## SETD2-null versus parental human 786-O renal carcinoma cells: central carbon metabolites

SETD2 is the histone methyltransferase that trimethylates H3K36, and it is inactivated in a substantial minority of clear cell renal carcinomas. Two SETD2-null clones of the 786-O clear cell renal carcinoma line were made with zinc finger nucleases and grown alongside the parental cells under identical conditions. Glycolytic and TCA-cycle metabolites were measured by targeted GC-MS.

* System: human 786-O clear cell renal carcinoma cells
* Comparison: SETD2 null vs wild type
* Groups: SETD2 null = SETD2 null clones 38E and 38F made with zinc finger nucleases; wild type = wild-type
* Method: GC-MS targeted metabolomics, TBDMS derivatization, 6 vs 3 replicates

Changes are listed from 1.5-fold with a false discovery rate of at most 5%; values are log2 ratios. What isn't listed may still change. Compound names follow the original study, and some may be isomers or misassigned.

Of 11 compounds compared, 1 was higher and none lower in “SETD2 null” than in “wild type”.

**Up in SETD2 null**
molecule	log2_fold_change	replicates_agreeing
Aspartic acid	+1.1	6/6

Aspartate rises about twofold, and both knockout clones share the increase. Aspartate is made from the TCA-cycle intermediate oxaloacetate and is needed for nucleotide synthesis. Each knockout is a separately derived clone compared with the parental line, so some clone-to-clone variation is possible.